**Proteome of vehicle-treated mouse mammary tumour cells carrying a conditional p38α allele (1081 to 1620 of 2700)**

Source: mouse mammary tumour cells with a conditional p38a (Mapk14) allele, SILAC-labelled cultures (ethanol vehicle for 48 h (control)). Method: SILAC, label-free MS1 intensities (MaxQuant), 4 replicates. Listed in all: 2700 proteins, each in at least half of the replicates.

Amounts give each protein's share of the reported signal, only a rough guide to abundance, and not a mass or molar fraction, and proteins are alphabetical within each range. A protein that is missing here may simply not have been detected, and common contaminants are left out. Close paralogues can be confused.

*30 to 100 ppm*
gene_name	protein_id
Aacs	Q9D2R0
Aatf	Q9JKX4
Abca13	Q5SSE9
Ablim1	Q8K4G5
Aco2	Q99KI0
Agfg1	Q8K2K6
Akap8	Q9DBR0
Akap9	Q70FJ1
Akr7a2	Q8CG76
Aldh9a1	Q9JLJ2
Ankrd17	Q99NH0
Ap1b1	O35643
Ap1g1	P22892
Ap2a2	P17427
Ap2m1	P84091
Arf6	P62331
Arfgap2	Q99K28
Arhgap1	Q5FWK3
Arhgef12	Q8R4H2
Arhgef2	Q60875
Arl1	P61211
Arpc5l	Q9D898
Arpin	Q9D0A3
Aspscr1	Q8VBT9
Atp6v1c1	Q9Z1G3
Atp6v1e1	P50518
Atxn7l3b	Q3UD01
Baz1b	Q9Z277
Bccip	Q9CWI3
Blvra	Q9CY64
Brox	Q8K2Q7
Btf3l4	Q9CQH7
Bud31	Q6PGH1
Bzw2	Q91VK1
C1qbp	O35658
Carm1	Q9WVG6
Casd1	Q7TN73
Casp8	O89110
Cbr1	P48758
Cbx1	P83917
Ccar1	Q8CH18
Ccdc43	Q9CR29
Cd2bp2	Q9CWK3
Cd44	P15379
Cdkn2b	P55271
Celf1	P28659
Cep170b	Q80U49
Cep55	Q8BT07
Cert1	Q9EQG9
Cfl2	P45591
Chd4	Q6PDQ2
Cherp	Q8CGZ0
Chlsn	Q9CXL3
Chtop	Q9CY57
Clip1	Q922J3
Clta	O08585
Cnot9	Q9JKY0
Cnpy2	Q9QXT0
Commd3	Q63829
Cops6	O88545
Cox17	P56394
Cpped1	Q8BFS6
Cpsf7	Q8BTV2
Cs	Q9CZU6
Ctbp1	O88712
Ctbp2	P56546
Cttnbp2nl	Q99LJ0
Dbn1	Q9QXS6
Dctn3	Q9Z0Y1
Dctn4	Q8CBY8
Dcun1d1	Q9QZ73
Ddx27	Q921N6
Ddx3y	Q62095
Ddx47	Q9CWX9
Dis3	Q9CSH3
Dlg1	Q811D0
Dnajb1	Q9QYJ3
Dnajc2	P54103
Dnph1	Q80VJ3
Dpf2	Q61103
Dpy30	Q99LT0
Drg1	P32233
Dync2h1	Q45VK7
Dynll2	Q9D0M5
Dynlt1	P51807
Eef1e1	Q9D1M4
Efhd2	Q9D8Y0
Elp1	Q7TT37
Emc8	O70378
Enoph1	Q8BGB7
Eny2	Q9JIX0
Epcam	Q99JW5
Eps15l1	Q60902
Erc1	Q99MI1
Erp29	P57759
Esrp1	Q3US41
Etfa	Q99LC5
Exosc1	Q9DAA6
Exosc5	Q9CRA8
Exosc6	Q8BTW3
Faf1	P54731
Fam83h	Q148V8
Fhl3	Q9R059
Fis1	Q9CQ92
Fkbp2	P45878
Flnc	Q8VHX6
Fmr1	P35922
Fnbp1l	Q8K012
Foxk1	P42128
Fst	P47931
Fto	Q8BGW1
Fxr2	Q9WVR4
Fyco1	Q8VDC1
Galk1	Q9R0N0
Ganab	Q8BHN3
Gdi1	P50396
Get4	Q9D1H7
Gfpt1	P47856
Gmds	Q8K0C9
Gnb2	P62880
Gns	Q8BFR4
Gorasp2	Q99JX3
Gps1	Q99LD4
Gpx4	O70325
Grcc10	O35127
Gsk3b	Q9WV60
Gss	P51855
Gtf2f1	Q3THK3
Gtpbp1	O08582
Gtpbp4	Q99ME9
Hbs1l	Q69ZS7
Hdac2	P70288
Hddc2	Q3SXD3
Hgh1	Q8C3I8
Hk1	P17710
Hmgcs1	Q8JZK9
Hmgn5	Q9JL35
Hp1bp3	Q3TEA8
Hsbp1	Q9CQZ1
Hsd17b4	P51660
Hyou1	Q9JKR6
Idh2	P54071
Igbp1	Q61249
Impdh1	P50096
Irf2bp2	E9Q1P8
Irf2bpl	Q8K3X4
Junb	P09450
Jup	Q02257
Kcmf1	Q80UY2
Kif4	P33174
Klc1	O88447
Kpna1	Q60960
Kpna6	O35345
Lama3	Q61789
Lamb3	Q61087
Lamc2	Q61092
Lamtor5	Q9D1L9
Larp4	Q8BWW4
Leo1	Q5XJE5
Lin7c	O88952
Lmnb2	P21619
Lsm14a	Q8K2F8
Lsm4	Q9QXA5
Lsm6	P62313
Luc7l	Q9CYI4
Luzp1	Q8R4U7
Lypla1	P97823
Mad1l1	Q9WTX8
Mak16	Q8BGS0
Map1b	P14873
Map2k2	Q63932
Map2k4	P47809
Mbd3	Q9Z2D8
Mcts1/Mcts2	Q9DB27
Me1	P06801
Med1	Q925J9
Memo1	Q91VH6
Metap2	O08663
Mfap1b/Mfap1a	C0HKD9
Mlkl	Q9D2Y4
Mphosph10	Q810V0
Mre11	Q61216
Mri1	Q9CQT1
Msh2	P43247
Mtrex	Q9CZU3
Mydgf	Q9CPT4
Myo10	F8VQB6
Myof	Q69ZN7
Nae1	Q8VBW6
Nampt	Q99KQ4
Ncapd2	Q8K2Z4
Ncbp2	Q9CQ49
Nckap1	P28660
Necap2	Q9D1J1
Nedd1	P33215
Nes	Q6P5H2
Nfkb1	P25799
Nip7	Q9CXK8
Nmral1	Q8K2T1
Nob1	Q8BW10
Noc2l	Q9WV70
Nop16	Q9CPT5
Nosip	Q9D6T0
Npc2	Q9Z0J0
Nrdc	Q8BHG1
Nubp1	Q9R060
Nudcd1	Q6PIP5
Nufip2	Q5F2E7
Nup214	Q80U93
Nup35	Q8R4R6
Nup37	Q9CWU9
Nup58	Q8R332
Nvl	Q9DBY8
Osbpl3	Q9DBS9
Paf1	Q8K2T8
Papss1	Q60967
Parp1	P11103
Pbk	Q9JJ78
Pdcd10	Q8VE70
Pdcl3	Q8BVF2
Pdxdc1	Q99K01
Pef1	Q8BFY6
Pelp1	Q9DBD5
Pfdn1	Q9CWM4
Phc2	Q9QWH1
Pih1d1	Q9CQJ2
Pik3c2a	Q61194
Pitpnb	P53811
Plrg1	Q922V4
Pnn	O35691
Pola1	P33609
Pola2	P33611
Poldip3	Q8BG81
Pole3	Q9JKP7
Polr1c	P52432
Polr2e	Q80UW8
Polr2h	Q923G2
Ppil1	Q9D0W5
Ppil4	Q9CXG3
Ppp1cc	P63087
Ppp1r2	Q9DCL8
Ppp2ca	P63330
Ppp3r1	Q63810
Ppp4r3b	Q922R5
Ppp6r3	Q922D4
Pqbp1	Q91VJ5
Prdx3	P20108
Prkar1a	Q9DBC7
Prkci	Q62074
Prp4k	Q61136
Prpf31	Q8CCF0
Prpf4	Q9DAW6
Prpf40a	Q9R1C7
Prps1	Q9D7G0
Prpsap1	Q9D0M1
Prrc1	Q3UPH1
Psmg1	Q9JK23
Psmg4	P0C7N9
Pspc1	Q8R326
Ptk2	P34152
Ptma	P26350
Ptms	Q9D0J8
Ptpa	P58389
Ptpn11	P35235
Pum3	Q8BKS9
Pura	P42669
Pycr3	Q9DCC4
Pym1	Q8CHP5
Q9D7E4	Q9D7E4
Qki	Q9QYS9
Rab11b/Rab11a	P46638
Rab11fip1	Q9D620
Rab1a	P62821
Rab6a/Rab6b/Rab39a	P35279
Rbfox2	Q8BP71
Rbm10	Q99KG3
Rbm22	Q8BHS3
Rbms2	Q8VC70
Rbx1	P62878
Rfc2	Q9WUK4
Rfc5	Q9D0F6
Rin1	Q921Q7
Rnf126	Q91YL2
Rnmt	Q9D0L8
Rnpep	Q8VCT3
Rnps1	Q99M28
Rpa2	Q62193
Rpa3	Q9CQ71
Rpap3	Q9D706
Rprd1b	Q9CSU0
Rps27	Q6ZWU9
Rragc	Q99K70
Rrp12	Q6P5B0
Rsu1	Q01730
Rwdd1	Q9CQK7
Safb	D3YXK2
Samhd1	Q60710
Sart3	Q9JLI8
Sbds	P70122
Sephs1	Q8BH69
Septin6	Q9R1T4
Setd2	E9Q5F9
Sf3b6	P59708
Sfr1	Q8BP27
Sh3bgrl2	Q8BG73
Sh3gl1	Q62419
Sh3glb1	Q9JK48
Shc1	P98083
Shmt2	Q9CZN7
Shroom2	A2ALU4
Sltm	Q8CH25
Smap	Q9R0P4
Smarcb1	Q9Z0H3
Smarcc2	Q6PDG5
Smc2	Q8CG48
Smyd5	Q3TYX3
Snrpb2	Q9CQI7
Snx1	Q9WV80
Snx12	O70493
Snx6	Q6P8X1
Snx9	Q91VH2
Spag9	Q58A65
Spart	Q8R1X6
Srbd1	Q497V5
Srp54	P14576
Srp9	P49962
Srpk1	O70551
Srsf9	Q9D0B0
Stat3	P42227
Strn3	Q9ERG2
Sumo1	P63166
Supt4h1b/Supt4h1a	Q9Z199
Supt6h	Q62383
Tax1bp3	Q9DBG9
Tbcb	Q9D1E6
Tbl1x	Q9QXE7
Tbl3	Q8C4J7
Thoc3	Q8VE80
Tial1	P70318
Timm8b	P62077
Timm9	Q9WV98
Tiprl	Q8BH58
Tk1	P04184
Tnpo3	Q6P2B1
Tns3	Q5SSZ5
Tollip	Q9QZ06
Tor1aip2	Q9ER81
Tradd	Q3U0V2
Trim16	Q99PP9
Trim32	Q8CH72
Trmt112	Q9DCG9
Trnt1	Q8K1J6
Tsg101	Q61187
Tsnax	Q9QZE7
Tsr1	Q5SWD9
Tubg1	P83887
Twf2	Q9Z0P5
Txlna	Q6PAM1
U2surp	Q6NV83
Uba3	Q8C878
Ube2z	Q3UE37
Ubqln4	Q99NB8
Ubtf	P25976
Ugp2	Q91ZJ5
Unc45a	Q99KD5
Urah	Q9CRB3
Usp10	P52479
Usp39	Q3TIX9
Usp9x	P70398
Utp14a	Q640M1
Vdac1	Q60932
Vps25	Q9CQ80
Vps26b	Q8C0E2
Vps28	Q9D1C8
Vps37b	Q8R0J7
Vrk1	Q80X41
Vta1	Q9CR26
Wars1	P32921
Wasf2	Q8BH43
Wbp11	Q923D5
Wbp2	P97765
Wdr18	Q4VBE8
Wdr62	Q3U3T8
Wdr74	Q8VCG3
Wnk1	P83741
Xpo5	Q924C1
Xpo7	Q9EPK7
Yap1	P46938
Ythdf2	Q91YT7
Zc3h15	Q3TIV5
Zfr	O88532
Znf622	Q91VY9
Zwint	Q9CQU5

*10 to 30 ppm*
symbol	accession
Abraxas2	Q3TCJ1
Acy1	Q99JW2
Ada	P03958
Adat2	Q6P6J0
Akap12	Q9WTQ5
Akt1s1	Q9D1F4
Ank2	Q8C8R3
Anks1a	P59672
Ap1s1	P61967
Ap2a1	P17426
Appl1	Q8K3H0
Arfgap1	Q9EPJ9
Arl2	Q9D0J4
Asl	Q91YI0
Atg3	Q9CPX6
Atp6v1f	Q9D1K2
Atxn2	O70305
Bap1	Q99PU7
Bles03	Q8VD62
Cc2d1b	Q8BRN9
Ccs	Q9WU84
Cd9	P40240
Cdc42	P60766
Cdc42ep1	Q91W92
Cep250	Q60952
Chchd3	Q9CRB9
Chrac1	Q9JKP8
Ciao2b	Q9D187
Cks2	P56390
Cmss1	Q9CZT6
Coasy	Q9DBL7
Comt	O88587
Cops7b	Q8BV13
Cryzl1	Q921W4
Cstf1	Q99LC2
Ctsl	P06797
Cuta	Q9CQ89
Dlat	Q8BMF4
Dnm2	P39054
Dr1	Q91WV0
Dtd2	Q8BHA3
Dync1li2	Q6PDL0
Edc3	Q8K2D3
Eif1ax	Q8BMJ3
Eif2d	Q61211
Eif4a2	P10630
Emc2	Q9CRD2
Eml4	Q3UMY5
Epha2	Q03145
Erp44	Q9D1Q6
Exoc4	O35382
Exosc2	Q8VBV3
Exosc8	Q9D753
Fam107b	Q3TGF2
FAM120A	Q6A0A9
Gid8	Q9D7M1
Gipc1	Q9Z0G0
Gnai2	P08752
Gtf2b	P62915
Gtf2e1	Q9D0D5
Gtf2f2	Q8R0A0
Gtse1	Q8R080
Gyg1	Q9R062
H1-1	P43275
Hexim1	Q8R409
Inf2	Q0GNC1
Inpp1	P49442
Ints3	Q7TPD0
Isy1	Q69ZQ2
Larp4b	Q6A0A2
Lbh	Q9CX60
Lypla2	Q9WTL7
Magi1	Q6RHR9
Map2k1	P31938
Mcf2l	Q64096
Mfge8	P21956
Micos13	Q8R404
Mob4	Q6PEB6
Mov10	P23249
Mprip	P97434
Nfib	P97863
Nr2c2ap	Q3TV70
Nup107	Q8BH74
Nup88	Q8CEC0
Oxct1	Q9D0K2
Pdlim2	Q8R1G6
Pgp	Q8CHP8
Pin4	Q9CWW6
Piwil4	Q8CGT6
Pla2g4a	P47713
Plcb3	P51432
Pml	Q60953
Pmm2	Q9Z2M7
Polr2b	Q8CFI7
Ppie	Q9QZH3
Ppme1	Q8BVQ5
Ppp2r1b	Q7TNP2
Ppp2r5c	Q60996
Ppp6c	Q9CQR6
Prkar2a	P12367
Prpf3	Q922U1
Prpsap2	Q8R574
Rab2a	P53994
Rad21	Q61550
Rad50	P70388
Rai14	Q9EP71
Rap1b/Rap1a	Q99JI6
Rbm12	Q8R4X3
Rfc4	Q99J62
Rnaseh2c	Q9CQ18
Rnf114	Q9ET26
Rpia	P47968
Rps19bp1	Q8C6B9
RtcA	Q9D7H3
Sap18	O55128
Sap30bp	Q02614
Sar1a	P36536
Sarg	Q8BI29
Scfd1	Q8BRF7
Setd3	Q91WC0
Sp1	O89090
Spag7	Q7TNE3
Srp19	Q9D7A6
Stard9	Q80TF6
Stk3	Q9JI10
Stxbp2	Q64324
Syap1	Q9D5V6
Syt1/Syt2	P46096
Tacc3	Q9JJ11
Top1	Q04750
Trim25	Q61510
Trir	Q9D735
Tsc22d1	P62500
Txndc12	Q9CQU0
Uba6	Q8C7R4
Ube2h	P62257
Ube2v1	Q9CZY3
Ubfd1	Q78JW9
Ublcp1	Q8BGR9
Usp4	P35123
Utp18	Q5SSI6
Utp20	Q5XG71
Wdr3	Q8BHB4
Xrcc5	P27641
Znf326	O88291
Zng1	Q8VEH6
Zranb2	Q9R020